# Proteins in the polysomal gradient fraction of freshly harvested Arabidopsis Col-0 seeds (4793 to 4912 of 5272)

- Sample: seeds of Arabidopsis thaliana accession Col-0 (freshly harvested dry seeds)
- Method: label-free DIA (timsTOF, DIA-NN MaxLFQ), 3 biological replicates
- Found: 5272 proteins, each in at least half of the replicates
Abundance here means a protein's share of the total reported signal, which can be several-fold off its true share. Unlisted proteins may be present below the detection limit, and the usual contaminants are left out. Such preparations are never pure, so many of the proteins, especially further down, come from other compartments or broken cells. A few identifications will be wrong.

{"Rank": 4793, "Gene": "At4g37820", "Name": "Transmembrane protein", "Share (ppm)": 6.2, "Detected in": "3/3", "Annotated in": ""}
{"Rank": 4794, "Gene": "ALKBH1C", "Name": "DNA N(6)-methyladenine demethylase ALKBH1C", "Share (ppm)": 6.2, "Detected in": "2/3", "Annotated in": "nucleus and cytoplasm"}
{"Rank": 4795, "Gene": "MAP65-1", "Name": "65-kDa microtubule-associated protein 1", "Share (ppm)": 6.2, "Detected in": "3/3", "Annotated in": "nucleus and cytoplasm"}
{"Rank": 4796, "Gene": "At3g02710", "Name": "ARM repeat superfamily protein", "Share (ppm)": 6.2, "Detected in": "3/3", "Annotated in": ""}
{"Rank": 4797, "Gene": "PUX7", "Name": "Plant UBX domain-containing protein 7", "Share (ppm)": 6.2, "Detected in": "2/3", "Annotated in": "nucleus"}
{"Rank": 4798, "Gene": "GFT1", "Name": "GDP-fucose transporter 1", "Share (ppm)": 6.2, "Detected in": "2/3", "Annotated in": "Golgi"}
{"Rank": 4799, "Gene": "MJE7.7", "Name": "FAD-dependent oxidoreductase domain-containing protein 1", "Share (ppm)": 6.1, "Detected in": "2/3", "Annotated in": ""}
{"Rank": 4800, "Gene": "At1g80180", "Name": "MAPK kinase substrate protein At1g80180", "Share (ppm)": 6.1, "Detected in": "3/3", "Annotated in": ""}
{"Rank": 4801, "Gene": "At1g04680", "Name": "Probable pectate lyase 1", "Share (ppm)": 6.1, "Detected in": "2/3", "Annotated in": ""}
{"Rank": 4802, "Gene": "At1g61690", "Name": "At1g61690", "Share (ppm)": 6.1, "Detected in": "3/3", "Annotated in": ""}
{"Rank": 4803, "Gene": "At4g21110", "Name": "AT4g21110/F7J7_50", "Share (ppm)": 6.1, "Detected in": "2/3", "Annotated in": ""}
{"Rank": 4804, "Gene": "At5g35180", "Name": "ENHANCED DISEASE RESISTANCE protein (DUF1336)", "Share (ppm)": 6.1, "Detected in": "3/3", "Annotated in": ""}
{"Rank": 4805, "Gene": "IRE1B", "Name": "Serine/threonine-protein kinase/endoribonuclease IRE1b", "Share (ppm)": 6.1, "Detected in": "2/3", "Annotated in": "endoplasmic reticulum"}
{"Rank": 4806, "Gene": "NOV", "Name": "Protein NO VEIN", "Share (ppm)": 6.1, "Detected in": "2/3", "Annotated in": "nucleus"}
{"Rank": 4807, "Gene": "CPFTSY", "Name": "Cell division protein FtsY homolog, chloroplastic", "Share (ppm)": 6.1, "Detected in": "3/3", "Annotated in": "plastid and chloroplast"}
{"Rank": 4808, "Gene": "GGT1", "Name": "Glutathione hydrolase 1", "Share (ppm)": 6.1, "Detected in": "2/3", "Annotated in": "secreted and extracellular space"}
{"Rank": 4809, "Gene": "STL2", "Name": "Probable glycosyltransferase STELLO2", "Share (ppm)": 6.1, "Detected in": "2/3", "Annotated in": "Golgi"}
{"Rank": 4810, "Gene": "At5g16890", "Name": "Exostosin family protein", "Share (ppm)": 6.1, "Detected in": "2/3", "Annotated in": ""}
{"Rank": 4811, "Gene": "KAPP", "Name": "Protein phosphatase 2C 70", "Share (ppm)": 6, "Detected in": "2/3", "Annotated in": "cell membrane"}
{"Rank": 4812, "Gene": "PDAT2", "Name": "Putative phospholipid:diacylglycerol acyltransferase 2", "Share (ppm)": 6, "Detected in": "2/3", "Annotated in": "membrane"}
{"Rank": 4813, "Gene": "At3g04500", "Name": "Putative RRM-containing protein", "Share (ppm)": 6, "Detected in": "2/3", "Annotated in": ""}
{"Rank": 4814, "Gene": "PSKR1", "Name": "Phytosulfokine receptor 1", "Share (ppm)": 6, "Detected in": "2/3", "Annotated in": "cell membrane"}
{"Rank": 4815, "Gene": "PTP1", "Name": "Protein-tyrosine-phosphatase PTP1", "Share (ppm)": 6, "Detected in": "3/3", "Annotated in": "cytoplasm and cytosol"}
{"Rank": 4816, "Gene": "BCAT3", "Name": "Branched-chain-amino-acid aminotransferase 3, chloroplastic", "Share (ppm)": 6, "Detected in": "2/3", "Annotated in": "plastid and chloroplast"}
{"Rank": 4817, "Gene": "CPSF30", "Name": "30-kDa cleavage and polyadenylation specificity factor 30", "Share (ppm)": 6, "Detected in": "2/3", "Annotated in": "nucleus and cytoplasm"}
{"Rank": 4818, "Gene": "At4g00560", "Name": "NAD(P)-binding Rossmann-fold superfamily protein", "Share (ppm)": 6, "Detected in": "2/3", "Annotated in": ""}
{"Rank": 4819, "Gene": "UBC24", "Name": "Probable ubiquitin-conjugating enzyme E2 24", "Share (ppm)": 6, "Detected in": "2/3", "Annotated in": "Golgi and endoplasmic reticulum"}
{"Rank": 4820, "Gene": "RRC1", "Name": "Protein RRC1", "Share (ppm)": 6, "Detected in": "2/3", "Annotated in": "nucleus"}
{"Rank": 4821, "Gene": "SKIP22", "Name": "F-box protein SKIP22", "Share (ppm)": 6, "Detected in": "2/3", "Annotated in": "nucleus"}
{"Rank": 4822, "Gene": "TADA", "Name": "tRNA(adenine(34)) deaminase, chloroplastic", "Share (ppm)": 5.9, "Detected in": "2/3", "Annotated in": "plastid and chloroplast"}
{"Rank": 4823, "Gene": "TAF2", "Name": "Transcription initiation factor TFIID subunit 2", "Share (ppm)": 5.9, "Detected in": "3/3", "Annotated in": "nucleus"}
{"Rank": 4824, "Gene": "PHYC", "Name": "Phytochrome C", "Share (ppm)": 5.9, "Detected in": "3/3", "Annotated in": ""}
{"Rank": 4825, "Gene": "CAMTA6", "Name": "Calmodulin-binding transcription activator 6", "Share (ppm)": 5.9, "Detected in": "2/3", "Annotated in": "nucleus"}
{"Rank": 4826, "Gene": "OEP21B", "Name": "Outer envelope pore protein 21B, chloroplastic", "Share (ppm)": 5.9, "Detected in": "2/3", "Annotated in": "plastid and etioplast membrane"}
{"Rank": 4827, "Gene": "CRY2", "Name": "Cryptochrome-2", "Share (ppm)": 5.9, "Detected in": "2/3", "Annotated in": "nucleus and pml body"}
{"Rank": 4828, "Gene": "JMJ14", "Name": "Lysine-specific demethylase JMJ14", "Share (ppm)": 5.9, "Detected in": "3/3", "Annotated in": "nucleus and nucleoplasm"}
{"Rank": 4829, "Gene": "At2g25430", "Name": "Putative clathrin assembly protein At2g25430", "Share (ppm)": 5.9, "Detected in": "2/3", "Annotated in": "membrane and clathrin-coated pit"}
{"Rank": 4830, "Gene": "At3g14040", "Name": "Pectin lyase-like superfamily protein", "Share (ppm)": 5.9, "Detected in": "2/3", "Annotated in": ""}
{"Rank": 4831, "Gene": "At3g17460", "Name": "PHD finger family protein", "Share (ppm)": 5.9, "Detected in": "2/3", "Annotated in": ""}
{"Rank": 4832, "Gene": "RH13", "Name": "DEAD-box ATP-dependent RNA helicase 13", "Share (ppm)": 5.9, "Detected in": "2/3", "Annotated in": ""}
{"Rank": 4833, "Gene": "EMB1895", "Name": "ARM repeat superfamily protein", "Share (ppm)": 5.9, "Detected in": "2/3", "Annotated in": ""}
{"Rank": 4834, "Gene": "HAC1", "Name": "Histone acetyltransferase HAC1", "Share (ppm)": 5.9, "Detected in": "3/3", "Annotated in": "nucleus"}
{"Rank": 4835, "Gene": "ATJ1", "Name": "Chaperone protein dnaJ 1, mitochondrial", "Share (ppm)": 5.8, "Detected in": "2/3", "Annotated in": "mitochondrion"}
{"Rank": 4836, "Gene": "At5g27390/F21A20_100", "Name": "Large ribosomal subunit protein mL45", "Share (ppm)": 5.8, "Detected in": "2/3", "Annotated in": ""}
{"Rank": 4837, "Gene": "ATG14B", "Name": "DNA-directed RNA polymerase II protein", "Share (ppm)": 5.8, "Detected in": "3/3", "Annotated in": ""}
{"Rank": 4838, "Gene": "PNP1", "Name": "Polyribonucleotide nucleotidyltransferase 1, chloroplastic", "Share (ppm)": 5.8, "Detected in": "3/3", "Annotated in": "plastid and chloroplast"}
{"Rank": 4839, "Gene": "At3g04190", "Name": "Germin-like protein subfamily 1 member 5", "Share (ppm)": 5.8, "Detected in": "2/3", "Annotated in": "secreted and extracellular space"}
{"Rank": 4840, "Gene": "PER19", "Name": "Peroxidase 19", "Share (ppm)": 5.8, "Detected in": "2/3", "Annotated in": "secreted"}
{"Rank": 4841, "Gene": "At1g09150", "Name": "Pseudouridine synthase and archaeosine transglycosylase (PUA) domain-containing protein", "Share (ppm)": 5.8, "Detected in": "2/3", "Annotated in": ""}
{"Rank": 4842, "Gene": "At4g22360", "Name": "SWIB complex BAF60b domain-containing protein", "Share (ppm)": 5.8, "Detected in": "3/3", "Annotated in": ""}
{"Rank": 4843, "Gene": "At2g31350", "Name": "Hydroxyacylglutathione hydrolase 2, mitochondrial", "Share (ppm)": 5.8, "Detected in": "2/3", "Annotated in": "mitochondrion"}
{"Rank": 4844, "Gene": "At3g57780", "Name": "Nucleolar-like protein", "Share (ppm)": 5.8, "Detected in": "3/3", "Annotated in": ""}
{"Rank": 4845, "Gene": "SEI2", "Name": "Seipin-2", "Share (ppm)": 5.8, "Detected in": "2/3", "Annotated in": "endoplasmic reticulum"}
{"Rank": 4846, "Gene": "MTR4", "Name": "DExH-box ATP-dependent RNA helicase DExH9", "Share (ppm)": 5.8, "Detected in": "3/3", "Annotated in": "nucleus and nucleolus"}
{"Rank": 4847, "Gene": "TTRAPPC2(L)", "Name": "Trafficking protein particle complex subunit 2-like protein", "Share (ppm)": 5.7, "Detected in": "2/3", "Annotated in": ""}
{"Rank": 4848, "Gene": "EXPA13", "Name": "Expansin-A13", "Share (ppm)": 5.7, "Detected in": "2/3", "Annotated in": "secreted and cell wall"}
{"Rank": 4849, "Gene": "APY7", "Name": "Probable apyrase 7", "Share (ppm)": 5.7, "Detected in": "2/3", "Annotated in": "membrane"}
{"Rank": 4850, "Gene": "At3g05070", "Name": "At3g05070", "Share (ppm)": 5.7, "Detected in": "2/3", "Annotated in": ""}
{"Rank": 4851, "Gene": "MLO1", "Name": "MLO-like protein 1", "Share (ppm)": 5.7, "Detected in": "2/3", "Annotated in": "cell membrane"}
{"Rank": 4852, "Gene": "At1g51560", "Name": "Pyridoxamine 5'-phosphate oxidase family protein", "Share (ppm)": 5.7, "Detected in": "2/3", "Annotated in": ""}
{"Rank": 4853, "Gene": "DEGP14", "Name": "Putative protease Do-like 14", "Share (ppm)": 5.7, "Detected in": "2/3", "Annotated in": ""}
{"Rank": 4854, "Gene": "WRKY4", "Name": "Probable WRKY transcription factor 4", "Share (ppm)": 5.7, "Detected in": "3/3", "Annotated in": "nucleus"}
{"Rank": 4855, "Gene": "At4g10480", "Name": "Nascent polypeptide-associated complex subunit alpha-like protein 4", "Share (ppm)": 5.7, "Detected in": "2/3", "Annotated in": ""}
{"Rank": 4856, "Gene": "CBE1", "Name": "Chorismate synthase", "Share (ppm)": 5.7, "Detected in": "3/3", "Annotated in": ""}
{"Rank": 4857, "Gene": "TBP1", "Name": "TATA-box-binding protein 1", "Share (ppm)": 5.7, "Detected in": "2/3", "Annotated in": "nucleus"}
{"Rank": 4858, "Gene": "RRP7", "Name": "Ribosomal RNA-processing 7 protein", "Share (ppm)": 5.7, "Detected in": "3/3", "Annotated in": ""}
{"Rank": 4859, "Gene": "MTERF14", "Name": "F8K4.20 protein", "Share (ppm)": 5.7, "Detected in": "3/3", "Annotated in": ""}
{"Rank": 4860, "Gene": "GPDHC1", "Name": "Glycerol-3-phosphate dehydrogenase [NAD(+)] GPDHC1, cytosolic", "Share (ppm)": 5.6, "Detected in": "2/3", "Annotated in": "cytoplasm and cytosol"}
{"Rank": 4861, "Gene": "GET3C", "Name": "ATPase GET3C", "Share (ppm)": 5.6, "Detected in": "3/3", "Annotated in": "mitochondrion"}
{"Rank": 4862, "Gene": "ARI5", "Name": "Probable E3 ubiquitin-protein ligase ARI5", "Share (ppm)": 5.6, "Detected in": "3/3", "Annotated in": ""}
{"Rank": 4863, "Gene": "NFXL1", "Name": "NF-X1-type zinc finger protein NFXL1", "Share (ppm)": 5.6, "Detected in": "2/3", "Annotated in": "nucleus"}
{"Rank": 4864, "Gene": "At5g05220", "Name": "AT5g05220/K18I23_2", "Share (ppm)": 5.6, "Detected in": "3/3", "Annotated in": ""}
{"Rank": 4865, "Gene": "PRA1F2", "Name": "PRA1 family protein F2", "Share (ppm)": 5.6, "Detected in": "2/3", "Annotated in": "endosome membrane and vacuole"}
{"Rank": 4866, "Gene": "At4g18905", "Name": "Transducin/WD40 repeat-like superfamily protein", "Share (ppm)": 5.6, "Detected in": "2/3", "Annotated in": ""}
{"Rank": 4867, "Gene": "OVA4", "Name": "Tryptophan--tRNA ligase, chloroplastic/mitochondrial", "Share (ppm)": 5.6, "Detected in": "2/3", "Annotated in": "plastid and chloroplast"}
{"Rank": 4868, "Gene": "T20O10_140", "Name": "At3g63040", "Share (ppm)": 5.5, "Detected in": "2/3", "Annotated in": ""}
{"Rank": 4869, "Gene": "NRPD2", "Name": "DNA-directed RNA polymerases IV and V subunit 2", "Share (ppm)": 5.5, "Detected in": "2/3", "Annotated in": "nucleus"}
{"Rank": 4870, "Gene": "ECT10", "Name": "YTH domain-containing family protein", "Share (ppm)": 5.5, "Detected in": "3/3", "Annotated in": ""}
{"Rank": 4871, "Gene": "At3g53390", "Name": "Transducin/WD40 repeat-like superfamily protein", "Share (ppm)": 5.5, "Detected in": "2/3", "Annotated in": ""}
{"Rank": 4872, "Gene": "PPK2", "Name": "non-specific serine/threonine protein kinase", "Share (ppm)": 5.5, "Detected in": "3/3", "Annotated in": ""}
{"Rank": 4873, "Gene": "BCDH BETA1", "Name": "2-oxoisovalerate dehydrogenase subunit beta 1, mitochondrial", "Share (ppm)": 5.5, "Detected in": "3/3", "Annotated in": "mitochondrion"}
{"Rank": 4874, "Gene": "DAPB2", "Name": "4-hydroxy-tetrahydrodipicolinate reductase 2, chloroplastic", "Share (ppm)": 5.5, "Detected in": "3/3", "Annotated in": "plastid and chloroplast"}
{"Rank": 4875, "Gene": "WAV3", "Name": "E3 ubiquitin-protein ligase WAV3", "Share (ppm)": 5.5, "Detected in": "2/3", "Annotated in": ""}
{"Rank": 4876, "Gene": "At5g26760", "Name": "Putative RNA polymerase II subunit B1 CTD phosphatase RPAP2 homolog", "Share (ppm)": 5.5, "Detected in": "2/3", "Annotated in": "nucleus"}
{"Rank": 4877, "Gene": "APEM9", "Name": "Protein APEM9", "Share (ppm)": 5.4, "Detected in": "2/3", "Annotated in": "peroxisome"}
{"Rank": 4878, "Gene": "SAG18", "Name": "At1g71190", "Share (ppm)": 5.4, "Detected in": "3/3", "Annotated in": ""}
{"Rank": 4879, "Gene": "DRP1B", "Name": "Phragmoplastin DRP1B", "Share (ppm)": 5.4, "Detected in": "2/3", "Annotated in": "cytoplasm and cytoskeleton"}
{"Rank": 4880, "Gene": "gpmA1", "Name": "2,3-bisphosphoglycerate-dependent phosphoglycerate mutase 1", "Share (ppm)": 5.4, "Detected in": "2/3", "Annotated in": "plastid and chloroplast"}
{"Rank": 4881, "Gene": "EMB2769", "Name": "Cwf15 / Cwc15 cell cycle control family protein", "Share (ppm)": 5.4, "Detected in": "2/3", "Annotated in": ""}
{"Rank": 4882, "Gene": "At1g32360", "Name": "Zinc finger CCCH domain-containing protein 12", "Share (ppm)": 5.4, "Detected in": "3/3", "Annotated in": ""}
{"Rank": 4883, "Gene": "LIS", "Name": "U4/U6 small nuclear ribonucleoprotein PRP4-like protein", "Share (ppm)": 5.4, "Detected in": "2/3", "Annotated in": "nucleus"}
{"Rank": 4884, "Gene": "At4g10955", "Name": "GDSL esterase/lipase At4g10955", "Share (ppm)": 5.4, "Detected in": "3/3", "Annotated in": ""}
{"Rank": 4885, "Gene": "PER42", "Name": "Peroxidase 42", "Share (ppm)": 5.4, "Detected in": "3/3", "Annotated in": "secreted"}
{"Rank": 4886, "Gene": "UVH3", "Name": "DNA repair protein UVH3", "Share (ppm)": 5.4, "Detected in": "2/3", "Annotated in": "nucleus"}
{"Rank": 4887, "Gene": "At5g53260", "Name": "Late embryogenesis abundant protein 49", "Share (ppm)": 5.3, "Detected in": "3/3", "Annotated in": "cytoplasm and nucleus"}
{"Rank": 4888, "Gene": "AIR9", "Name": "187-kDa microtubule-associated protein AIR9", "Share (ppm)": 5.3, "Detected in": "2/3", "Annotated in": "cytoplasm and cell cortex"}
{"Rank": 4889, "Gene": "PLA1", "Name": "Phospholipase A I", "Share (ppm)": 5.3, "Detected in": "2/3", "Annotated in": "plastid and chloroplast"}
{"Rank": 4890, "Gene": "At2g34810", "Name": "Berberine bridge enzyme-like 16", "Share (ppm)": 5.3, "Detected in": "2/3", "Annotated in": "secreted and cell wall"}
{"Rank": 4891, "Gene": "At1g79630", "Name": "Probable protein phosphatase 2C 18", "Share (ppm)": 5.3, "Detected in": "3/3", "Annotated in": ""}
{"Rank": 4892, "Gene": "RH52", "Name": "DEAD-box ATP-dependent RNA helicase 52", "Share (ppm)": 5.3, "Detected in": "2/3", "Annotated in": ""}
{"Rank": 4893, "Gene": "BRCC36B", "Name": "Mov34/MPN/PAD-1 family protein", "Share (ppm)": 5.3, "Detected in": "2/3", "Annotated in": ""}
{"Rank": 4894, "Gene": "YSL8", "Name": "Probable metal-nicotianamine transporter YSL8", "Share (ppm)": 5.3, "Detected in": "2/3", "Annotated in": "membrane"}
{"Rank": 4895, "Gene": "RNL", "Name": "tRNA ligase 1", "Share (ppm)": 5.3, "Detected in": "3/3", "Annotated in": "nucleus and cytoplasm"}
{"Rank": 4896, "Gene": "FTSHI3", "Name": "Probable inactive ATP-dependent zinc metalloprotease FTSHI 3, chloroplastic", "Share (ppm)": 5.3, "Detected in": "2/3", "Annotated in": "plastid and chloroplast"}
{"Rank": 4897, "Gene": "At1g02370", "Name": "Pentatricopeptide repeat-containing protein At1g02370, mitochondrial", "Share (ppm)": 5.3, "Detected in": "2/3", "Annotated in": "mitochondrion"}
{"Rank": 4898, "Gene": "CCR4-2", "Name": "Carbon catabolite repressor protein 4 homolog 2", "Share (ppm)": 5.3, "Detected in": "2/3", "Annotated in": "nucleus and cytoplasm"}
{"Rank": 4899, "Gene": "At2g01460", "Name": "P-loop containing nucleoside triphosphate hydrolases superfamily protein", "Share (ppm)": 5.2, "Detected in": "2/3", "Annotated in": ""}
{"Rank": 4900, "Gene": "UBN1", "Name": "Ubinuclein-1", "Share (ppm)": 5.2, "Detected in": "2/3", "Annotated in": "nucleus and nucleolus"}
{"Rank": 4901, "Gene": "NIR1", "Name": "Ferredoxin--nitrite reductase, chloroplastic", "Share (ppm)": 5.2, "Detected in": "2/3", "Annotated in": "plastid and chloroplast"}
{"Rank": 4902, "Gene": "FDH", "Name": "3-ketoacyl-CoA synthase 10", "Share (ppm)": 5.2, "Detected in": "3/3", "Annotated in": "endoplasmic reticulum"}
{"Rank": 4903, "Gene": "SCYL2B", "Name": "SCY1-like protein 2 B", "Share (ppm)": 5.2, "Detected in": "2/3", "Annotated in": "Golgi and prevacuolar compartment membrane"}
{"Rank": 4904, "Gene": "ROQH", "Name": "NAD(P)-binding Rossmann-fold superfamily protein", "Share (ppm)": 5.2, "Detected in": "2/3", "Annotated in": ""}
{"Rank": 4905, "Gene": "PAP18", "Name": "Purple acid phosphatase 18", "Share (ppm)": 5.2, "Detected in": "3/3", "Annotated in": "secreted"}
{"Rank": 4906, "Gene": "ACER", "Name": "Alkaline ceramidase", "Share (ppm)": 5.2, "Detected in": "2/3", "Annotated in": "endoplasmic reticulum and Golgi"}
{"Rank": 4907, "Gene": "PAE5", "Name": "Pectin acetylesterase 5", "Share (ppm)": 5.2, "Detected in": "2/3", "Annotated in": "secreted and cell wall"}
{"Rank": 4908, "Gene": "EX1", "Name": "Protein EXECUTER 1, chloroplastic", "Share (ppm)": 5.2, "Detected in": "2/3", "Annotated in": "plastid and chloroplast"}
{"Rank": 4909, "Gene": "XRN4", "Name": "5'-3' exoribonuclease 4", "Share (ppm)": 5.1, "Detected in": "2/3", "Annotated in": "cytoplasm"}
{"Rank": 4910, "Gene": "PME17", "Name": "Probable pectinesterase/pectinesterase inhibitor 17", "Share (ppm)": 5.1, "Detected in": "3/3", "Annotated in": "secreted and cell wall"}
{"Rank": 4911, "Gene": "GSTF10", "Name": "Glutathione S-transferase F10", "Share (ppm)": 5.1, "Detected in": "2/3", "Annotated in": "cytoplasm and cytosol"}
{"Rank": 4912, "Gene": "At2g39270", "Name": "Probable adenylate kinase 6, chloroplastic", "Share (ppm)": 5.1, "Detected in": "2/3", "Annotated in": "plastid and chloroplast"}